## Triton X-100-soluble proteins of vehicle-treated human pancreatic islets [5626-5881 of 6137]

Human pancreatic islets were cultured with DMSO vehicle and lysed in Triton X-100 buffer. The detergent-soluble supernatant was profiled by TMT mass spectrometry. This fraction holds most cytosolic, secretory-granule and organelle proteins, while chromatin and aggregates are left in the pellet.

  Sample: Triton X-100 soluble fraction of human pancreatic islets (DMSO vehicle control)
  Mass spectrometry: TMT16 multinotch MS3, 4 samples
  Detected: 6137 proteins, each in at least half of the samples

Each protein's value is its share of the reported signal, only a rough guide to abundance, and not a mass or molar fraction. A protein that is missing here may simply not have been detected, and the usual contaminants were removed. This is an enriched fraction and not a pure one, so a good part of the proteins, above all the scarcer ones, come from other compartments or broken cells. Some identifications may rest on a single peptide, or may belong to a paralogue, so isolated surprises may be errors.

NPNT (Nephronectin) [Q6UXI9]: 2.6 ppm, usual location: secreted and extracellular space; AAAS (Aladin) [Q9NRG9]: 2.6 ppm, usual location: nucleus and nuclear pore complex; GMFG (Glia maturation factor gamma) [O60234]: 2.6 ppm; SUSD2 (Sushi domain-containing protein 2) [Q9UGT4]: 2.6 ppm, usual location: cell membrane; ICAM2 (Intercellular adhesion molecule 2) [P13598]: 2.6 ppm, usual location: membrane and cell projection; WDR35 (WD repeat-containing protein 35) [Q9P2L0]: 2.6 ppm, usual location: cytoplasm and cytoskeleton; ZMYND8 (MYND-type zinc finger-containing chromatin reader ZMYND8) [Q9ULU4]: 2.6 ppm, usual location: nucleus and chromosome; SLC17A6 (Vesicular glutamate transporter 2) [Q9P2U8]: 2.6 ppm, usual location: cytoplasmic vesicle and secretory vesicle; DNTTIP1 (Deoxynucleotidyltransferase terminal-interacting protein 1) [Q9H147]: 2.6 ppm, usual location: nucleus; FBXO21 (F-box only protein 21) [O94952]: 2.6 ppm; ALKBH7 (Alpha-ketoglutarate-dependent dioxygenase alkB homolog 7, mitochondrial) [Q9BT30]: 2.6 ppm, usual location: mitochondrion; SLC4A8 (Electroneutral sodium bicarbonate exchanger 1) [Q2Y0W8]: 2.6 ppm, usual location: apical cell membrane and basolateral cell membrane; NRF1 (Nuclear respiratory factor 1) [Q16656]: 2.6 ppm, usual location: nucleus; YPEL5 (Protein yippee-like 5) [P62699]: 2.6 ppm, usual location: nucleus and cytoplasm; COX11 (Cytochrome c oxidase assembly protein COX11, mitochondrial) [Q9Y6N1]: 2.6 ppm, usual location: mitochondrion; APOBR (Apolipoprotein B receptor) [Q0VD83]: 2.6 ppm, usual location: cell membrane; PIGG (GPI ethanolamine phosphate transferase 2, catalytic subunit) [Q5H8A4]: 2.6 ppm, usual location: endoplasmic reticulum; DGKQ (Diacylglycerol kinase theta) [P52824]: 2.5 ppm, usual location: cytoplasm and cytosol; LMF1 (Lipase maturation factor 1) [Q96S06]: 2.5 ppm, usual location: endoplasmic reticulum; SMPD2 (Sphingomyelin phosphodiesterase 2) [O60906]: 2.5 ppm, usual location: cell membrane; PPM1K (Protein phosphatase Mn(2+)-dependent 1K) [Q8N3J5]: 2.5 ppm, usual location: mitochondrion; NTAN1 (Protein N-terminal asparagine amidohydrolase) [Q96AB6]: 2.5 ppm, usual location: cytoplasm; SMIM27 (Small integral membrane protein 27) [A0A1B0GUW7]: 2.5 ppm, usual location: membrane; CDH6 (Cadherin-6) [P55285]: 2.5 ppm, usual location: cell membrane; TLE2 (Transducin-like enhancer protein 2) [Q04725]: 2.5 ppm, usual location: nucleus; BLTP2 (Bridge-like lipid transfer protein family member 2) [Q14667]: 2.5 ppm, usual location: cell membrane and endoplasmic reticulum; CRACD (Capping protein-inhibiting regulator of actin dynamics) [Q6ZU35]: 2.5 ppm, usual location: cytoplasm and cytosol.
APBA1 (Amyloid-beta A4 precursor protein-binding family A member 1) [Q02410]: 2.5 ppm, usual location: cytoplasm and perinuclear region; YEATS4 (YEATS domain-containing protein 4) [O95619]: 2.5 ppm, usual location: nucleus; KIAA1143 (Uncharacterized protein KIAA1143) [Q96AT1]: 2.5 ppm; CYBB (NADPH oxidase 2) [P04839]: 2.5 ppm, usual location: cell membrane; PRPF18 (Pre-mRNA-splicing factor 18) [Q99633]: 2.5 ppm, usual location: nucleus; NCOR1 (Nuclear receptor corepressor 1) [O75376]: 2.5 ppm, usual location: nucleus; LIG1 (DNA ligase 1) [P18858]: 2.5 ppm, usual location: nucleus; INTS1 (Integrator complex subunit 1) [Q8N201]: 2.5 ppm, usual location: nucleus; MACROD2 (ADP-ribose glycohydrolase MACROD2) [A1Z1Q3]: 2.5 ppm, usual location: nucleus; XPO6 (Exportin-6) [Q96QU8]: 2.5 ppm, usual location: nucleus and cytoplasm; LRCH1 (Leucine-rich repeat and calponin homology domain-containing protein 1) [Q9Y2L9]: 2.4 ppm, usual location: cytoplasm; CD40 (Tumor necrosis factor receptor superfamily member 5) [P25942]: 2.4 ppm, usual location: cell membrane and secreted; MTUS1 (Microtubule-associated tumor suppressor 1) [Q9ULD2]: 2.4 ppm, usual location: mitochondrion and Golgi; CYTH1 (Cytohesin-1) [Q15438]: 2.4 ppm, usual location: cell membrane and cytoplasm; GLRX2 (Glutaredoxin-2, mitochondrial) [Q9NS18]: 2.4 ppm, usual location: mitochondrion and nucleus; LPCAT2 (Lysophosphatidylcholine acyltransferase 2) [Q7L5N7]: 2.4 ppm, usual location: endoplasmic reticulum and Golgi; KCTD10 (BTB/POZ domain-containing adapter for CUL3-mediated RhoA degradation protein 3) [Q9H3F6]: 2.4 ppm, usual location: nucleus; ULK3 (Serine/threonine-protein kinase ULK3) [Q6PHR2]: 2.4 ppm, usual location: cytoplasm; CAPN13 (Calpain-13) [Q6MZZ7]: 2.4 ppm; KHNYN (Protein KHNYN) [O15037]: 2.4 ppm; SSBP4 (Single-stranded DNA-binding protein 4) [Q9BWG4]: 2.4 ppm, usual location: nucleus; EIF2D (Eukaryotic translation initiation factor 2D) [P41214]: 2.4 ppm, usual location: cytoplasm; CBR3 (Carbonyl reductase [NADPH] 3) [O75828]: 2.4 ppm, usual location: cytoplasm; DECR2 (Peroxisomal 2,4-dienoyl-CoA reductase [(3E)-enoyl-CoA-producing]) [Q9NUI1]: 2.4 ppm, usual location: peroxisome; CHAMP1 (Chromosome alignment-maintaining phosphoprotein 1) [Q96JM3]: 2.4 ppm, usual location: nucleus and chromosome; ARL2BP (ADP-ribosylation factor-like protein 2-binding protein) [Q9Y2Y0]: 2.4 ppm, usual location: cytoplasm and mitochondrion; BRD8 (Bromodomain-containing protein 8) [Q9H0E9]: 2.4 ppm, usual location: nucleus.
UVSSA (UV-stimulated scaffold protein A) [Q2YD98]: 2.4 ppm, usual location: chromosome; SLC41A3 (Solute carrier family 41 member 3) [Q96GZ6]: 2.4 ppm, usual location: mitochondrion; TRMT10A (tRNA methyltransferase 10 homolog A) [Q8TBZ6]: 2.4 ppm, usual location: nucleus and nucleolus; CD72 (B-cell differentiation antigen CD72) [P21854]: 2.4 ppm, usual location: membrane; TMEM260 (Protein O-mannosyl-transferase TMEM260) [Q9NX78]: 2.4 ppm, usual location: endoplasmic reticulum and membrane; FOXA2 (Hepatocyte nuclear factor 3-beta) [Q9Y261]: 2.3 ppm, usual location: nucleus and cytoplasm; ENGASE (Cytosolic endo-beta-N-acetylglucosaminidase) [Q8NFI3]: 2.3 ppm, usual location: cytoplasm and cytosol; CCDC85C (Coiled-coil domain-containing protein 85C) [A6NKD9]: 2.3 ppm, usual location: cell junction and tight junction; SERPINA5 (Plasma serine protease inhibitor) [P05154]: 2.3 ppm, usual location: secreted and extracellular space; IGKC (Immunoglobulin kappa constant) [P01834]: 2.3 ppm, usual location: secreted and cell membrane; TMEM238 (Transmembrane protein 238) [C9JI98]: 2.3 ppm, usual location: membrane; ANAPC10 (Anaphase-promoting complex subunit 10) [Q9UM13]: 2.3 ppm; AMER3 (APC membrane recruitment protein 3) [Q8N944]: 2.3 ppm, usual location: cell membrane; ZBTB8OS (Protein archease) [Q8IWT0]: 2.3 ppm; LRCH3 (DISP complex protein LRCH3) [Q96II8]: 2.3 ppm, usual location: cytoplasm; BBS7 (BBSome complex member BBS7) [Q8IWZ6]: 2.3 ppm, usual location: cell projection and cilium membrane; ZNF598 (E3 ubiquitin-protein ligase ZNF598) [Q86UK7]: 2.3 ppm, usual location: cytoplasm and cytosol; POLR2H (DNA-directed RNA polymerases I, II, and III subunit RPABC3) [P52434]: 2.3 ppm, usual location: nucleus and nucleolus; GTF3C2 (General transcription factor 3C polypeptide 2) [Q8WUA4]: 2.3 ppm, usual location: nucleus; SPARC (SPARC) [P09486]: 2.3 ppm, usual location: secreted and extracellular space; RABL2A (Rab-like protein 2A) [Q9UBK7]: 2.3 ppm; POLD1 (DNA polymerase delta catalytic subunit) [P28340]: 2.3 ppm, usual location: nucleus; SNRNP27 (U4/U6.U5 small nuclear ribonucleoprotein 27 kDa protein) [Q8WVK2]: 2.3 ppm, usual location: nucleus; PXK (PX domain-containing protein kinase-like protein) [Q7Z7A4]: 2.2 ppm, usual location: cytoplasm and cell membrane; SLC2A3 (Solute carrier family 2, facilitated glucose transporter member 3) [P11169]: 2.2 ppm, usual location: cell membrane and perikaryon; ACSS3 (Acyl-CoA synthetase short-chain family member 3, mitochondrial) [Q9H6R3]: 2.2 ppm, usual location: mitochondrion; HMG20A (High mobility group protein 20A) [Q9NP66]: 2.2 ppm, usual location: nucleus.
FSTL1 (Follistatin-related protein 1) [Q12841]: 2.2 ppm, usual location: secreted; TRPM4 (Transient receptor potential cation channel subfamily M member 4) [Q8TD43]: 2.2 ppm, usual location: cell membrane and endoplasmic reticulum; GPC6 (Glypican-6) [Q9Y625]: 2.2 ppm, usual location: cell membrane and secreted; SNX16 (Sorting nexin-16) [P57768]: 2.2 ppm, usual location: early endosome membrane and late endosome membrane; DPYD (Dihydropyrimidine dehydrogenase [NADP(+)]) [Q12882]: 2.2 ppm, usual location: cytoplasm; IFT70A (Intraflagellar transport protein 70A) [Q86WT1]: 2.2 ppm, usual location: cell projection and cilium; RPP25 (Ribonuclease P protein subunit p25) [Q9BUL9]: 2.2 ppm, usual location: nucleus and nucleolus; ITGB2 (Integrin beta-2) [P05107]: 2.2 ppm, usual location: cell membrane and membrane raft; C2CD4A (C2 calcium-dependent domain-containing protein 4A) [Q8NCU7]: 2.2 ppm, usual location: nucleus; CLP1 (Polyribonucleotide 5'-hydroxyl-kinase Clp1) [Q92989]: 2.2 ppm, usual location: nucleus; PMS2P11 (Putative postmeiotic segregation increased 2-like protein 11) [Q13670]: 2.2 ppm; CRACDL (CRACD-like protein) [Q6NV74]: 2.2 ppm; DIMT1 (Dimethyladenosine transferase) [Q9UNQ2]: 2.2 ppm, usual location: nucleus and nucleoplasm; DCUN1D3 (DCN1-like protein 3) [Q8IWE4]: 2.2 ppm, usual location: cell membrane and cytoplasm; POLD4 (DNA polymerase delta subunit 4) [Q9HCU8]: 2.2 ppm, usual location: nucleus; COPRS (Coordinator of PRMT5 and differentiation stimulator) [Q9NQ92]: 2.2 ppm, usual location: nucleus; PEX13 (Peroxisomal membrane protein PEX13) [Q92968]: 2.2 ppm, usual location: peroxisome; ESRP2 (Epithelial splicing regulatory protein 2) [Q9H6T0]: 2.2 ppm, usual location: nucleus; TPBG (Trophoblast glycoprotein) [Q13641]: 2.2 ppm, usual location: cell membrane; GFPT2 (Glutamine--fructose-6-phosphate aminotransferase [isomerizing] 2) [O94808]: 2.1 ppm; SMG9 (Nonsense-mediated mRNA decay factor SMG9) [Q9H0W8]: 2.1 ppm; FOXO1 (Forkhead box protein O1) [Q12778]: 2.1 ppm, usual location: cytoplasm and nucleus; ECD (Protein ecdysoneless homolog) [O95905]: 2.1 ppm, usual location: cytoplasm and nucleus; MRPS21 (Small ribosomal subunit protein bS21m) [P82921]: 2.1 ppm, usual location: mitochondrion; SLC16A1 (Monocarboxylate transporter 1) [P53985]: 2.1 ppm, usual location: cell membrane and basolateral cell membrane; FBXW5 (F-box/WD repeat-containing protein 5) [Q969U6]: 2.1 ppm, usual location: cytoplasm; NUP37 (Nucleoporin Nup37) [Q8NFH4]: 2.1 ppm, usual location: chromosome and centromere.
ELP5 (Elongator complex protein 5) [Q8TE02]: 2.1 ppm, usual location: nucleus and cytoplasm; BCAT1 (Branched-chain-amino-acid aminotransferase, cytosolic) [P54687]: 2.1 ppm, usual location: cytoplasm; TSPAN13 (Tetraspanin-13) [O95857]: 2.1 ppm, usual location: membrane; NCOA7 (Nuclear receptor coactivator 7) [Q8NI08]: 2.1 ppm, usual location: nucleus; LYST (Lysosomal-trafficking regulator) [Q99698]: 2.1 ppm, usual location: cytoplasm; DNAJC21 (DnaJ homolog subfamily C member 21) [Q5F1R6]: 2.1 ppm, usual location: cytoplasm and nucleus; JAM3 (Junctional adhesion molecule C) [Q9BX67]: 2.1 ppm, usual location: cell membrane and cell junction; ZC3H11B (Zinc finger CCCH domain-containing protein 11B) [A0A1B0GTU1]: 2.1 ppm; PARD6B (Partitioning defective 6 homolog beta) [Q9BYG5]: 2 ppm, usual location: cytoplasm and cell membrane; PLEKHB2 (Pleckstrin homology domain-containing family B member 2) [Q96CS7]: 2 ppm, usual location: recycling endosome membrane; OTUD6B (Deubiquitinase OTUD6B) [Q8N6M0]: 2 ppm; SLC34A2 (Sodium-dependent phosphate transport protein 2B) [O95436]: 2 ppm, usual location: apical cell membrane; DUSP26 (Dual specificity protein phosphatase 26) [Q9BV47]: 2 ppm, usual location: cytoplasm and nucleus; EPS8L1 (Epidermal growth factor receptor kinase substrate 8-like protein 1) [Q8TE68]: 2 ppm, usual location: cytoplasm; TBXAS1 (Thromboxane-A synthase) [P24557]: 2 ppm, usual location: endoplasmic reticulum; MARK3 (MAP/microtubule affinity-regulating kinase 3) [P27448]: 2 ppm, usual location: cell membrane and cell projection; DNAAF2 (Protein kintoun) [Q9NVR5]: 2 ppm, usual location: cytoplasm and dynein axonemal particle; PLPP2 (Phospholipid phosphatase 2) [O43688]: 2 ppm, usual location: membrane and cell membrane; CRIPT (Cysteine-rich PDZ-binding protein) [Q9P021]: 2 ppm, usual location: cytoplasm and synapse; RHBDD3 (Rhomboid domain-containing protein 3) [Q9Y3P4]: 2 ppm, usual location: membrane; CTU1 (Cytoplasmic tRNA 2-thiolation protein 1) [Q7Z7A3]: 2 ppm, usual location: cytoplasm; FEZ2 (Fasciculation and elongation protein zeta-2) [Q9UHY8]: 2 ppm; C9orf72 (Guanine nucleotide exchange factor C9orf72) [Q96LT7]: 2 ppm, usual location: cytoplasm and nucleus; TCP11L1 (T-complex protein 11-like protein 1) [Q9NUJ3]: 2 ppm; SETDB1 (Histone-lysine N-methyltransferase SETDB1) [Q15047]: 2 ppm, usual location: nucleus and cytoplasm; ITPR2 (Inositol 1,4,5-trisphosphate-gated calcium channel ITPR2) [Q14571]: 2 ppm, usual location: endoplasmic reticulum and cytoplasmic vesicle; VWA7 (von Willebrand factor A domain-containing protein 7) [Q9Y334]: 1.9 ppm, usual location: secreted.
DFFB (DNA fragmentation factor subunit beta) [O76075]: 1.9 ppm, usual location: cytoplasm and nucleus; TM4SF4 (Transmembrane 4 L6 family member 4) [P48230]: 1.9 ppm, usual location: membrane; IGSF1 (Immunoglobulin superfamily member 1) [Q8N6C5]: 1.9 ppm, usual location: membrane and secreted; PTPRS (Receptor-type tyrosine-protein phosphatase S) [Q13332]: 1.9 ppm, usual location: cell membrane and cell projection; MAX (Protein max) [P61244]: 1.9 ppm, usual location: nucleus and cell projection; PNKD (Probable thioesterase PNKD) [Q8N490]: 1.9 ppm, usual location: cell membrane and mitochondrion; GAB1 (GRB2-associated-binding protein 1) [Q13480]: 1.9 ppm; BIN3 (Bridging integrator 3) [Q9NQY0]: 1.9 ppm, usual location: cytoplasm and cytoskeleton; AMFR (E3 ubiquitin-protein ligase AMFR) [Q9UKV5]: 1.9 ppm, usual location: endoplasmic reticulum; MPV17L2 (Mpv17-like protein 2) [Q567V2]: 1.9 ppm, usual location: membrane and mitochondrion; SESTD1 (SEC14 domain and spectrin repeat-containing protein 1) [Q86VW0]: 1.9 ppm; ZNF148 (Zinc finger protein 148) [Q9UQR1]: 1.9 ppm, usual location: nucleus; TDRKH (Tudor and KH domain-containing protein) [Q9Y2W6]: 1.9 ppm, usual location: cytoplasm and mitochondrion; BAZ2A (Bromodomain adjacent to zinc finger domain protein 2A) [Q9UIF9]: 1.9 ppm, usual location: nucleus and nucleolus; RB1 (Retinoblastoma-associated protein) [P06400]: 1.9 ppm, usual location: nucleus and cytoplasm; SGF29 (SAGA-associated factor 29) [Q96ES7]: 1.9 ppm, usual location: nucleus; MTRF1L (Peptide chain release factor 1-like, mitochondrial) [Q9UGC7]: 1.9 ppm, usual location: mitochondrion; TMEM14C (Transmembrane protein 14C) [Q9P0S9]: 1.8 ppm, usual location: mitochondrion; CRPPA (D-ribitol-5-phosphate cytidylyltransferase) [A4D126]: 1.8 ppm, usual location: cytoplasm and cytosol; UNG (Uracil-DNA glycosylase) [P13051]: 1.8 ppm, usual location: mitochondrion and nucleus; TMEM53 (Transmembrane protein 53) [Q6P2H8]: 1.8 ppm, usual location: nucleus; CRCP (DNA-directed RNA polymerase III subunit RPC9) [O75575]: 1.8 ppm, usual location: nucleus and cell membrane; CHERP (Calcium homeostasis endoplasmic reticulum protein) [Q8IWX8]: 1.8 ppm, usual location: cytoplasm and perinuclear region; MRFAP1 (MORF4 family-associated protein 1) [Q9Y605]: 1.8 ppm, usual location: nucleus and cytoplasm; SLC35E3 (Solute carrier family 35 member E3) [Q7Z769]: 1.8 ppm, usual location: membrane; GP2 (Pancreatic secretory granule membrane major glycoprotein GP2) [P55259]: 1.8 ppm, usual location: zymogen granule membrane and secreted; TMEM126B (Complex I assembly factor TMEM126B, mitochondrial) [Q8IUX1]: 1.8 ppm, usual location: mitochondrion.
KLF16 (Krueppel-like factor 16) [Q9BXK1]: 1.8 ppm, usual location: nucleus; GYPC (Glycophorin-C) [P04921]: 1.8 ppm, usual location: cell membrane; TUBB4A (Tubulin beta-4A chain) [P04350]: 1.8 ppm, usual location: cytoplasm and cytoskeleton; VGLL4 (Transcription cofactor vestigial-like protein 4) [Q14135]: 1.8 ppm, usual location: nucleus; TRIM27 (Zinc finger protein RFP) [P14373]: 1.8 ppm, usual location: nucleus and cytoplasm; OGFOD2 (2-oxoglutarate and iron-dependent oxygenase domain-containing protein 2) [Q6N063]: 1.7 ppm; NUDT6 (Nucleoside diphosphate-linked moiety X motif 6) [P53370]: 1.7 ppm, usual location: cytoplasm and nucleus; CERS6 (Ceramide synthase 6) [Q6ZMG9]: 1.7 ppm, usual location: endoplasmic reticulum; MMTAG2 (Multiple myeloma tumor-associated protein 2) [Q9BU76]: 1.7 ppm; TMEM30B (Cell cycle control protein 50B) [Q3MIR4]: 1.7 ppm, usual location: cell membrane; NDUFAF8 (NADH dehydrogenase [ubiquinone] 1 alpha subcomplex assembly factor 8) [A1L188]: 1.7 ppm, usual location: mitochondrion; SNPH (Syntaphilin) [O15079]: 1.7 ppm, usual location: membrane and synapse; ARMCX4 (Armadillo repeat-containing X-linked protein 4) [Q5H9R4]: 1.7 ppm, usual location: membrane; TERF2 (Telomeric repeat-binding factor 2) [Q15554]: 1.7 ppm, usual location: nucleus and chromosome; ERI1 (3'-5' exoribonuclease 1) [Q8IV48]: 1.7 ppm, usual location: cytoplasm and nucleus; TBC1D2B (TBC1 domain family member 2B) [Q9UPU7]: 1.7 ppm, usual location: early endosome; PLCB1 (1-phosphatidylinositol 4,5-bisphosphate phosphodiesterase beta-1) [Q9NQ66]: 1.7 ppm, usual location: nucleus and cytoplasm; SLC2A8 (Solute carrier family 2, facilitated glucose transporter member 8) [Q9NY64]: 1.7 ppm, usual location: cell membrane and cytoplasmic vesicle membrane; FNBP4 (Formin-binding protein 4) [Q8N3X1]: 1.7 ppm; CDC42SE2 (CDC42 small effector protein 2) [Q9NRR3]: 1.7 ppm, usual location: cytoplasm and cytoskeleton; RGS10 (Regulator of G-protein signaling 10) [O43665]: 1.7 ppm, usual location: cytoplasm and cytosol; GTPBP6 (Putative GTP-binding protein 6) [O43824]: 1.7 ppm; SLC12A6 (Solute carrier family 12 member 6) [Q9UHW9]: 1.7 ppm, usual location: cell membrane and basolateral cell membrane; POLR3E (DNA-directed RNA polymerase III subunit RPC5) [Q9NVU0]: 1.7 ppm, usual location: nucleus; ARID3A (AT-rich interactive domain-containing protein 3A) [Q99856]: 1.7 ppm, usual location: nucleus and cytoplasm; KRIT1 (Krev interaction trapped protein 1) [O00522]: 1.6 ppm, usual location: cytoplasm and cytoskeleton; CACUL1 (CDK2-associated and cullin domain-containing protein 1) [Q86Y37]: 1.6 ppm.
CDK7 (Cyclin-dependent kinase 7) [P50613]: 1.6 ppm, usual location: nucleus and cytoplasm; CNST (Consortin) [Q6PJW8]: 1.6 ppm, usual location: cell membrane and Golgi; FER (Tyrosine-protein kinase Fer) [P16591]: 1.6 ppm, usual location: cytoplasm and cytoskeleton; IGF1R (Insulin-like growth factor 1 receptor) [P08069]: 1.6 ppm, usual location: cell membrane; TAB2 (TGF-beta-activated kinase 1 and MAP3K7-binding protein 2) [Q9NYJ8]: 1.6 ppm, usual location: membrane and endosome membrane; KSR1 (Kinase suppressor of Ras 1) [Q8IVT5]: 1.6 ppm, usual location: cytoplasm and membrane; NMRK1 (Nicotinamide riboside kinase 1) [Q9NWW6]: 1.6 ppm; RPS6KA5 (Ribosomal protein S6 kinase alpha-5) [O75582]: 1.6 ppm, usual location: nucleus and cytoplasm; GPATCH11 (G patch domain-containing protein 11) [Q8N954]: 1.6 ppm, usual location: chromosome and centromere; SLC43A3 (Equilibrative nucleobase transporter 1) [Q8NBI5]: 1.6 ppm, usual location: basolateral cell membrane; IMUP (Immortalization up-regulated protein) [Q9GZP8]: 1.6 ppm, usual location: nucleus; PATJ (InaD-like protein) [Q8NI35]: 1.6 ppm, usual location: cell junction and tight junction; GALNT10 (Polypeptide N-acetylgalactosaminyltransferase 10) [Q86SR1]: 1.6 ppm, usual location: Golgi; C8orf33 (UPF0488 protein C8orf33) [Q9H7E9]: 1.6 ppm; PIKFYVE (1-phosphatidylinositol 3-phosphate 5-kinase) [Q9Y2I7]: 1.6 ppm, usual location: endosome membrane and early endosome membrane; COBL (Protein cordon-bleu) [O75128]: 1.6 ppm, usual location: cell membrane and cytoplasm; MICALL2 (MICAL-like protein 2) [Q8IY33]: 1.6 ppm, usual location: cell membrane and cell junction; DMAC1 (Distal membrane-arm assembly complex protein 1) [Q96GE9]: 1.6 ppm, usual location: mitochondrion; PODXL2 (Podocalyxin-like protein 2) [Q9NZ53]: 1.5 ppm, usual location: membrane; KLHL11 (Kelch-like protein 11) [Q9NVR0]: 1.5 ppm; RPAP1 (RNA polymerase II-associated protein 1) [Q9BWH6]: 1.5 ppm, usual location: nucleus; IK (Protein Red) [Q13123]: 1.5 ppm, usual location: nucleus and nucleoplasm; PTAR1 (Protein prenyltransferase alpha subunit repeat-containing protein 1) [Q7Z6K3]: 1.5 ppm; TNS2 (Tensin-2) [Q63HR2]: 1.5 ppm, usual location: cell junction and focal adhesion; NR2C2 (Nuclear receptor subfamily 2 group C member 2) [P49116]: 1.5 ppm, usual location: nucleus; INIP (SOSS complex subunit C) [Q9NRY2]: 1.5 ppm, usual location: nucleus; PTPMT1 (Phosphatidylglycerophosphatase and protein-tyrosine phosphatase 1) [Q8WUK0]: 1.5 ppm, usual location: mitochondrion.
PHAX (Phosphorylated adapter RNA export protein) [Q9H814]: 1.5 ppm, usual location: nucleus and nucleoplasm; AGPAT4 (1-acyl-sn-glycerol-3-phosphate acyltransferase delta) [Q9NRZ5]: 1.5 ppm, usual location: endoplasmic reticulum; MKRN1 (E3 ubiquitin-protein ligase makorin-1) [Q9UHC7]: 1.5 ppm; LAMA4 (Laminin subunit alpha-4) [Q16363]: 1.5 ppm, usual location: secreted and extracellular space; CCDC92 (Coiled-coil domain-containing protein 92) [Q53HC0]: 1.5 ppm, usual location: cytoplasm and cytoskeleton; PLXNB1 (Plexin-B1) [O43157]: 1.5 ppm, usual location: cell membrane and secreted; TNFSF10 (Tumor necrosis factor ligand superfamily member 10) [P50591]: 1.5 ppm, usual location: cell membrane and secreted; HERC2 (E3 ubiquitin-protein ligase HERC2) [O95714]: 1.5 ppm, usual location: cytoplasm and cytoskeleton; SGCE (Epsilon-sarcoglycan) [O43556]: 1.5 ppm, usual location: cell membrane and sarcolemma; RAD9A (Cell cycle checkpoint control protein RAD9A) [Q99638]: 1.5 ppm, usual location: nucleus; STS (Steryl-sulfatase) [P08842]: 1.5 ppm, usual location: cytoplasmic vesicle and secretory vesicle; POLD3 (DNA polymerase delta subunit 3) [Q15054]: 1.5 ppm, usual location: cytoplasm and nucleus; CELA2A (Chymotrypsin-like elastase family member 2A) [P08217]: 1.5 ppm, usual location: secreted; SERAC1 (Protein SERAC1) [Q96JX3]: 1.5 ppm, usual location: mitochondrion and endoplasmic reticulum; DCAF10 (DDB1- and CUL4-associated factor 10) [Q5QP82]: 1.5 ppm; EPS8 (Epidermal growth factor receptor kinase substrate 8) [Q12929]: 1.4 ppm, usual location: cytoplasm and cell cortex; PRPF40B (Pre-mRNA-processing factor 40 homolog B) [Q6NWY9]: 1.4 ppm, usual location: nucleus; DHRS2 (Dehydrogenase/reductase SDR family member 2, mitochondrial) [Q13268]: 1.4 ppm, usual location: mitochondrion and nucleus; RGP1 (RAB6A-GEF complex partner protein 2) [Q92546]: 1.4 ppm, usual location: cytoplasm and cytosol; MTMR14 (Phosphatidylinositol-3,5-bisphosphate 3-phosphatase MTMR14) [Q8NCE2]: 1.4 ppm, usual location: cytoplasm; CDKAL1 (Threonylcarbamoyladenosine tRNA methylthiotransferase) [Q5VV42]: 1.4 ppm, usual location: endoplasmic reticulum; DPH2 (2-(3-amino-3-carboxypropyl)histidine synthase subunit 2) [Q9BQC3]: 1.4 ppm; CAPN5 (Calpain-5) [O15484]: 1.4 ppm; APH1B (Gamma-secretase subunit APH-1B) [Q8WW43]: 1.4 ppm, usual location: membrane; DHRS13 (Dehydrogenase/reductase SDR family member 13) [Q6UX07]: 1.4 ppm, usual location: secreted; CDKN1A (Cyclin-dependent kinase inhibitor 1) [P38936]: 1.4 ppm, usual location: cytoplasm and nucleus; TIMM10B (Mitochondrial import inner membrane translocase subunit Tim10 B) [Q9Y5J6]: 1.4 ppm, usual location: mitochondrion.
TGS1 (Trimethylguanosine synthase) [Q96RS0]: 1.4 ppm, usual location: cytoplasm and nucleus; SIN3B (Paired amphipathic helix protein Sin3b) [O75182]: 1.4 ppm, usual location: nucleus; B4GALT3 (Beta-1,4-galactosyltransferase 3) [O60512]: 1.4 ppm, usual location: Golgi; ACTR5 (Actin-related protein 5) [Q9H9F9]: 1.4 ppm, usual location: nucleus and cytoplasm; SLC38A2 (Sodium-coupled neutral amino acid symporter 2) [Q96QD8]: 1.4 ppm, usual location: cell membrane; RPUSD2 (Pseudouridylate synthase RPUSD2) [Q8IZ73]: 1.4 ppm; TYW3 (tRNA wybutosine-synthesizing protein 3 homolog) [Q6IPR3]: 1.3 ppm; WWTR1 (WW domain-containing transcription regulator protein 1) [Q9GZV5]: 1.3 ppm, usual location: nucleus and cytoplasm; GLUD2 (Glutamate dehydrogenase 2, mitochondrial) [P49448]: 1.3 ppm, usual location: mitochondrion; TTC5 (Tetratricopeptide repeat protein 5) [Q8N0Z6]: 1.3 ppm, usual location: nucleus and cytoplasm; DIRAS2 (GTP-binding protein Di-Ras2) [Q96HU8]: 1.3 ppm, usual location: cell membrane; DENND11 (DENN domain-containing protein 11) [A4D1U4]: 1.3 ppm; GTPBP4 (GTP-binding protein 4) [Q9BZE4]: 1.3 ppm, usual location: nucleus and nucleolus.